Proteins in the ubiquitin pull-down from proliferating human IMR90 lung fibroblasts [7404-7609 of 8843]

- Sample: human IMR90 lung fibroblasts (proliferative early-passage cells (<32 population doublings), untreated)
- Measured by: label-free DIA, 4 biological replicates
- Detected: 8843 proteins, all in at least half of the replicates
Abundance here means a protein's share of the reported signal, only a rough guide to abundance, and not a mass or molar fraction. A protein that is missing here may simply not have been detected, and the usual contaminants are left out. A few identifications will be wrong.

{"gene": "AKIP1", "protein id": "Q9NQ31", "abundance (ppm)": 1.4}
{"gene": "VCPKMT", "protein id": "Q9H867", "abundance (ppm)": 1.4}
{"gene": "PYROXD2", "protein id": "Q8N2H3", "abundance (ppm)": 1.4}
{"gene": "ASXL1", "protein id": "Q8IXJ9", "abundance (ppm)": 1.4}
{"gene": "EAPP", "protein id": "Q56P03", "abundance (ppm)": 1.4}
{"gene": "PRADC1", "protein id": "Q9BSG0", "abundance (ppm)": 1.4}
{"gene": "DGLUCY", "protein id": "Q7Z3D6", "abundance (ppm)": 1.4}
{"gene": "NFATC4", "protein id": "Q14934", "abundance (ppm)": 1.4}
{"gene": "WDR89", "protein id": "Q96FK6", "abundance (ppm)": 1.4}
{"gene": "UNC93B1", "protein id": "Q9H1C4", "abundance (ppm)": 1.4}
{"gene": "ZHX3", "protein id": "Q9H4I2", "abundance (ppm)": 1.4}
{"gene": "DTWD2", "protein id": "Q8NBA8", "abundance (ppm)": 1.4}
{"gene": "UQCRH", "protein id": "P07919", "abundance (ppm)": 1.4}
{"gene": "NARF", "protein id": "Q9UHQ1", "abundance (ppm)": 1.4}
{"gene": "TUSC2", "protein id": "O75896", "abundance (ppm)": 1.4}
{"gene": "ICE2", "protein id": "Q659A1", "abundance (ppm)": 1.4}
{"gene": "TBL1X", "protein id": "O60907", "abundance (ppm)": 1.4}
{"gene": "SLC2A6", "protein id": "Q9UGQ3", "abundance (ppm)": 1.4}
{"gene": "PUSL1", "protein id": "Q8N0Z8", "abundance (ppm)": 1.4}
{"gene": "KYNU", "protein id": "Q16719", "abundance (ppm)": 1.4}
{"gene": "HACD4", "protein id": "Q5VWC8", "abundance (ppm)": 1.4}
{"gene": "DMXL2", "protein id": "Q8TDJ6", "abundance (ppm)": 1.4}
{"gene": "MRGBP", "protein id": "Q9NV56", "abundance (ppm)": 1.4}
{"gene": "IFFO2", "protein id": "Q5TF58", "abundance (ppm)": 1.4}
{"gene": "USP6NL", "protein id": "Q92738", "abundance (ppm)": 1.3}
{"gene": "FAM171A2", "protein id": "A8MVW0", "abundance (ppm)": 1.3}
{"gene": "KLHL26", "protein id": "Q53HC5", "abundance (ppm)": 1.3}
{"gene": "RPGRIP1L", "protein id": "Q68CZ1", "abundance (ppm)": 1.3}
{"gene": "MTHFR", "protein id": "P42898", "abundance (ppm)": 1.3}
{"gene": "SGIP1", "protein id": "Q9BQI5", "abundance (ppm)": 1.3}
{"gene": "ANKH", "protein id": "Q9HCJ1", "abundance (ppm)": 1.3}
{"gene": "TRAF5", "protein id": "O00463", "abundance (ppm)": 1.3}
{"gene": "HPDL", "protein id": "Q96IR7", "abundance (ppm)": 1.3}
{"gene": "FBXO33", "protein id": "Q7Z6M2", "abundance (ppm)": 1.3}
{"gene": "FGGY", "protein id": "Q96C11", "abundance (ppm)": 1.3}
{"gene": "ZBTB46", "protein id": "Q86UZ6", "abundance (ppm)": 1.3}
{"gene": "CTDSPL", "protein id": "O15194", "abundance (ppm)": 1.3}
{"gene": "JDP2", "protein id": "Q8WYK2", "abundance (ppm)": 1.3}
{"gene": "VSIG10", "protein id": "Q8N0Z9", "abundance (ppm)": 1.3}
{"gene": "SFXN5", "protein id": "Q8TD22", "abundance (ppm)": 1.3}
{"gene": "ESCO2", "protein id": "Q56NI9", "abundance (ppm)": 1.3}
{"gene": "DFFB", "protein id": "O76075", "abundance (ppm)": 1.3}
{"gene": "TRIM47", "protein id": "Q96LD4", "abundance (ppm)": 1.3}
{"gene": "TTLL7", "protein id": "Q6ZT98", "abundance (ppm)": 1.3}
{"gene": "MSANTD4", "protein id": "Q8NCY6", "abundance (ppm)": 1.3}
{"gene": "FAM174A", "protein id": "Q8TBP5", "abundance (ppm)": 1.3}
{"gene": "ACADS", "protein id": "P16219", "abundance (ppm)": 1.3}
{"gene": "RAB7B", "protein id": "Q96AH8", "abundance (ppm)": 1.3}
{"gene": "IFT172", "protein id": "Q9UG01", "abundance (ppm)": 1.3}
{"gene": "FBXO17", "protein id": "Q96EF6", "abundance (ppm)": 1.3}
{"gene": "RHBDF1", "protein id": "Q96CC6", "abundance (ppm)": 1.3}
{"gene": "JAK2", "protein id": "O60674", "abundance (ppm)": 1.3}
{"gene": "NLRP10", "protein id": "Q86W26", "abundance (ppm)": 1.3}
{"gene": "COL11A1", "protein id": "P12107", "abundance (ppm)": 1.3}
{"gene": "NAP1L5", "protein id": "Q96NT1", "abundance (ppm)": 1.3}
{"gene": "CDC7", "protein id": "O00311", "abundance (ppm)": 1.3}
{"gene": "HAPSTR1", "protein id": "Q14CZ0", "abundance (ppm)": 1.3}
{"gene": "LRRC17", "protein id": "Q8N6Y2", "abundance (ppm)": 1.3}
{"gene": "GFER", "protein id": "P55789", "abundance (ppm)": 1.3}
{"gene": "ALMS1", "protein id": "Q8TCU4", "abundance (ppm)": 1.3}
{"gene": "SETD2", "protein id": "Q9BYW2", "abundance (ppm)": 1.3}
{"gene": "ABCC10", "protein id": "Q5T3U5", "abundance (ppm)": 1.3}
{"gene": "ANGEL2", "protein id": "Q5VTE6", "abundance (ppm)": 1.3}
{"gene": "ELAC1", "protein id": "Q9H777", "abundance (ppm)": 1.3}
{"gene": "AHDC1", "protein id": "Q5TGY3", "abundance (ppm)": 1.3}
{"gene": "BICD1", "protein id": "Q96G01", "abundance (ppm)": 1.3}
{"gene": "UBE3D", "protein id": "Q7Z6J8", "abundance (ppm)": 1.3}
{"gene": "NPR3", "protein id": "P17342", "abundance (ppm)": 1.3}
{"gene": "ZNF654", "protein id": "Q8IZM8", "abundance (ppm)": 1.3}
{"gene": "PRUNE2", "protein id": "Q8WUY3", "abundance (ppm)": 1.3}
{"gene": "ZNF460", "protein id": "Q14592", "abundance (ppm)": 1.3}
{"gene": "NRIP1", "protein id": "P48552", "abundance (ppm)": 1.3}
{"gene": "PHYKPL", "protein id": "Q8IUZ5", "abundance (ppm)": 1.3}
{"gene": "PHF21A", "protein id": "Q96BD5", "abundance (ppm)": 1.3}
{"gene": "KSR1", "protein id": "Q8IVT5", "abundance (ppm)": 1.3}
{"gene": "MLX", "protein id": "Q9UH92", "abundance (ppm)": 1.3}
{"gene": "TMEM38B", "protein id": "Q9NVV0", "abundance (ppm)": 1.3}
{"gene": "TRIM62", "protein id": "Q9BVG3", "abundance (ppm)": 1.2}
{"gene": "TBC1D1", "protein id": "Q86TI0", "abundance (ppm)": 1.2}
{"gene": "PFKFB2", "protein id": "O60825", "abundance (ppm)": 1.2}
{"gene": "ATRIP", "protein id": "Q8WXE1", "abundance (ppm)": 1.2}
{"gene": "TMEM39B", "protein id": "Q9GZU3", "abundance (ppm)": 1.2}
{"gene": "TRMT2B", "protein id": "Q96GJ1", "abundance (ppm)": 1.2}
{"gene": "GALNT3", "protein id": "Q14435", "abundance (ppm)": 1.2}
{"gene": "PLAUR", "protein id": "Q03405", "abundance (ppm)": 1.2}
{"gene": "RGS12", "protein id": "O14924", "abundance (ppm)": 1.2}
{"gene": "CHST12", "protein id": "Q9NRB3", "abundance (ppm)": 1.2}
{"gene": "NDUFAF5", "protein id": "Q5TEU4", "abundance (ppm)": 1.2}
{"gene": "HSP90AA4P", "protein id": "Q58FG1", "abundance (ppm)": 1.2}
{"gene": "CBX4", "protein id": "O00257", "abundance (ppm)": 1.2}
{"gene": "B3GALNT1", "protein id": "O75752", "abundance (ppm)": 1.2}
{"gene": "LUM", "protein id": "P51884", "abundance (ppm)": 1.2}
{"gene": "RBM23", "protein id": "Q86U06", "abundance (ppm)": 1.2}
{"gene": "NTN4", "protein id": "Q9HB63", "abundance (ppm)": 1.2}
{"gene": "CNKSR3", "protein id": "Q6P9H4", "abundance (ppm)": 1.2}
{"gene": "MFSD3", "protein id": "Q96ES6", "abundance (ppm)": 1.2}
{"gene": "ERCC6", "protein id": "Q03468", "abundance (ppm)": 1.2}
{"gene": "MKNK1", "protein id": "Q9BUB5", "abundance (ppm)": 1.2}
{"gene": "RTN1", "protein id": "Q16799", "abundance (ppm)": 1.2}
{"gene": "NIPAL3", "protein id": "Q6P499", "abundance (ppm)": 1.2}
{"gene": "ESPL1", "protein id": "Q14674", "abundance (ppm)": 1.2}
{"gene": "CASS4", "protein id": "Q9NQ75", "abundance (ppm)": 1.2}
{"gene": "PTPMT1", "protein id": "Q8WUK0", "abundance (ppm)": 1.2}
{"gene": "ZNF436", "protein id": "Q9C0F3", "abundance (ppm)": 1.2}
{"gene": "RNF115", "protein id": "Q9Y4L5", "abundance (ppm)": 1.2}
{"gene": "GTPBP6", "protein id": "O43824", "abundance (ppm)": 1.2}
{"gene": "ASXL2", "protein id": "Q76L83", "abundance (ppm)": 1.2}
{"gene": "AKIRIN2", "protein id": "Q53H80", "abundance (ppm)": 1.2}
{"gene": "LRRC32", "protein id": "Q14392", "abundance (ppm)": 1.2}
{"gene": "CTSF", "protein id": "Q9UBX1", "abundance (ppm)": 1.2}
{"gene": "FBXL2", "protein id": "Q9UKC9", "abundance (ppm)": 1.2}
{"gene": "EFNB2", "protein id": "P52799", "abundance (ppm)": 1.2}
{"gene": "ZNF407", "protein id": "Q9C0G0", "abundance (ppm)": 1.2}
{"gene": "CNNM3", "protein id": "Q8NE01", "abundance (ppm)": 1.2}
{"gene": "INO80E", "protein id": "Q8NBZ0", "abundance (ppm)": 1.2}
{"gene": "ALKBH7", "protein id": "Q9BT30", "abundance (ppm)": 1.2}
{"gene": "BMP10", "protein id": "O95393", "abundance (ppm)": 1.2}
{"gene": "BTRC", "protein id": "Q9Y297", "abundance (ppm)": 1.2}
{"gene": "RGS4", "protein id": "P49798", "abundance (ppm)": 1.2}
{"gene": "PAN3", "protein id": "Q58A45", "abundance (ppm)": 1.2}
{"gene": "P2RX4", "protein id": "Q99571", "abundance (ppm)": 1.2}
{"gene": "CD55", "protein id": "P08174", "abundance (ppm)": 1.2}
{"gene": "NUAK2", "protein id": "Q9H093", "abundance (ppm)": 1.2}
{"gene": "GCSH", "protein id": "P23434", "abundance (ppm)": 1.2}
{"gene": "IFT43", "protein id": "Q96FT9", "abundance (ppm)": 1.1}
{"gene": "KCTD7", "protein id": "Q96MP8", "abundance (ppm)": 1.1}
{"gene": "KLHDC3", "protein id": "Q9BQ90", "abundance (ppm)": 1.1}
{"gene": "OMA1", "protein id": "Q96E52", "abundance (ppm)": 1.1}
{"gene": "TOP3A", "protein id": "Q13472", "abundance (ppm)": 1.1}
{"gene": "METTL17", "protein id": "Q9H7H0", "abundance (ppm)": 1.1}
{"gene": "ZNRF1", "protein id": "Q8ND25", "abundance (ppm)": 1.1}
{"gene": "GMIP", "protein id": "Q9P107", "abundance (ppm)": 1.1}
{"gene": "LIMD2", "protein id": "Q9BT23", "abundance (ppm)": 1.1}
{"gene": "RCCD1", "protein id": "A6NED2", "abundance (ppm)": 1.1}
{"gene": "RNASEL", "protein id": "Q05823", "abundance (ppm)": 1.1}
{"gene": "PITPNM1", "protein id": "O00562", "abundance (ppm)": 1.1}
{"gene": "GFRA1", "protein id": "P56159", "abundance (ppm)": 1.1}
{"gene": "FOXO3", "protein id": "O43524", "abundance (ppm)": 1.1}
{"gene": "C6orf132", "protein id": "Q5T0Z8", "abundance (ppm)": 1.1}
{"gene": "UBE2E2", "protein id": "Q96LR5", "abundance (ppm)": 1.1}
{"gene": "SAPCD2", "protein id": "Q86UD0", "abundance (ppm)": 1.1}
{"gene": "WASHC2C", "protein id": "Q9Y4E1", "abundance (ppm)": 1.1}
{"gene": "IER5", "protein id": "Q5VY09", "abundance (ppm)": 1.1}
{"gene": "CEP120", "protein id": "Q8N960", "abundance (ppm)": 1.1}
{"gene": "COBLL1", "protein id": "Q53SF7", "abundance (ppm)": 1.1}
{"gene": "LATS2", "protein id": "Q9NRM7", "abundance (ppm)": 1.1}
{"gene": "RNF216", "protein id": "Q9NWF9", "abundance (ppm)": 1.1}
{"gene": "FBXO44", "protein id": "Q9H4M3", "abundance (ppm)": 1.1}
{"gene": "CHTF8", "protein id": "P0CG13", "abundance (ppm)": 1.1}
{"gene": "VRK3", "protein id": "Q8IV63", "abundance (ppm)": 1.1}
{"gene": "MIEF2", "protein id": "Q96C03", "abundance (ppm)": 1.1}
{"gene": "METTL8", "protein id": "B3KW44", "abundance (ppm)": 1.1}
{"gene": "MTFP1", "protein id": "Q9UDX5", "abundance (ppm)": 1.1}
{"gene": "ST3GAL4", "protein id": "Q11206", "abundance (ppm)": 1.1}
{"gene": "CCDC149", "protein id": "Q6ZUS6", "abundance (ppm)": 1.1}
{"gene": "SUV39H2", "protein id": "Q9H5I1", "abundance (ppm)": 1.1}
{"gene": "WASF3", "protein id": "Q9UPY6", "abundance (ppm)": 1.1}
{"gene": "TSHZ3", "protein id": "Q63HK5", "abundance (ppm)": 1.1}
{"gene": "ARMC5", "protein id": "J3KQ26", "abundance (ppm)": 1.1}
{"gene": "ATXN7", "protein id": "O15265", "abundance (ppm)": 1.1}
{"gene": "ZNF777", "protein id": "Q9ULD5", "abundance (ppm)": 1.1}
{"gene": "RNF10", "protein id": "Q8N5U6", "abundance (ppm)": 1.1}
{"gene": "CAMKMT", "protein id": "Q7Z624", "abundance (ppm)": 1.1}
{"gene": "PIGB", "protein id": "Q92521", "abundance (ppm)": 1.1}
{"gene": "GPAT3", "protein id": "Q53EU6", "abundance (ppm)": 1.1}
{"gene": "NEK3", "protein id": "P51956", "abundance (ppm)": 1.1}
{"gene": "KCTD17", "protein id": "Q8N5Z5", "abundance (ppm)": 1.1}
{"gene": "KDM2B", "protein id": "Q8NHM5", "abundance (ppm)": 1.1}
{"gene": "TNKS2", "protein id": "Q9H2K2", "abundance (ppm)": 1.1}
{"gene": "PIGM", "protein id": "Q9H3S5", "abundance (ppm)": 1.1}
{"gene": "KLF6", "protein id": "Q99612", "abundance (ppm)": 1.1}
{"gene": "ALKBH8", "protein id": "Q96BT7", "abundance (ppm)": 1.1}
{"gene": "KCNN2", "protein id": "A0A3F2YNY5", "abundance (ppm)": 1}
{"gene": "PARD3B", "protein id": "Q8TEW8", "abundance (ppm)": 1}
{"gene": "TRIM37", "protein id": "O94972", "abundance (ppm)": 1}
{"gene": "HERC3", "protein id": "Q15034", "abundance (ppm)": 1}
{"gene": "TMEM18", "protein id": "Q96B42", "abundance (ppm)": 1}
{"gene": "SREBF2", "protein id": "Q12772", "abundance (ppm)": 1}
{"gene": "PHACTR2", "protein id": "J3KP75", "abundance (ppm)": 1}
{"gene": "CYTH1", "protein id": "Q15438", "abundance (ppm)": 1}
{"gene": "HPS4", "protein id": "Q9NQG7", "abundance (ppm)": 1}
{"gene": "ACTR5", "protein id": "Q9H9F9", "abundance (ppm)": 1}
{"gene": "SGO2", "protein id": "Q562F6", "abundance (ppm)": 1}
{"gene": "ARSD", "protein id": "P51689", "abundance (ppm)": 1}
{"gene": "ZDHHC18", "protein id": "Q9NUE0", "abundance (ppm)": 1}
{"gene": "NPRL3", "protein id": "Q12980", "abundance (ppm)": 1}
{"gene": "CETN3", "protein id": "O15182", "abundance (ppm)": 1}
{"gene": "ENGASE", "protein id": "Q8NFI3", "abundance (ppm)": 1}
{"gene": "PITPNC1", "protein id": "Q9UKF7", "abundance (ppm)": 1}
{"gene": "PLEKHF1", "protein id": "Q96S99", "abundance (ppm)": 1}
{"gene": "ZNF581", "protein id": "Q9P0T4", "abundance (ppm)": 1}
{"gene": "PLEKHA8", "protein id": "Q96JA3", "abundance (ppm)": 1}
{"gene": "L3MBTL2", "protein id": "Q969R5", "abundance (ppm)": 1}
{"gene": "ANKRD11", "protein id": "Q6UB99", "abundance (ppm)": 1}
{"gene": "SPATA2", "protein id": "Q9UM82", "abundance (ppm)": 1}
{"gene": "CLIP4", "protein id": "Q8N3C7", "abundance (ppm)": 1}
{"gene": "SNAP47", "protein id": "Q5SQN1", "abundance (ppm)": 1}
{"gene": "IER2", "protein id": "Q9BTL4", "abundance (ppm)": 1}
{"gene": "BBS2", "protein id": "Q9BXC9", "abundance (ppm)": 1}
{"gene": "STARD10", "protein id": "Q9Y365", "abundance (ppm)": 0.99}
{"gene": "DENND4A", "protein id": "Q7Z401", "abundance (ppm)": 0.98}
{"gene": "TMEM135", "protein id": "Q86UB9", "abundance (ppm)": 0.98}
{"gene": "GAP43", "protein id": "P17677", "abundance (ppm)": 0.98}
{"gene": "BORCS7", "protein id": "Q96B45", "abundance (ppm)": 0.98}
{"gene": "MRPL35", "protein id": "Q9NZE8", "abundance (ppm)": 0.98}
{"gene": "TMEM219", "protein id": "Q86XT9", "abundance (ppm)": 0.97}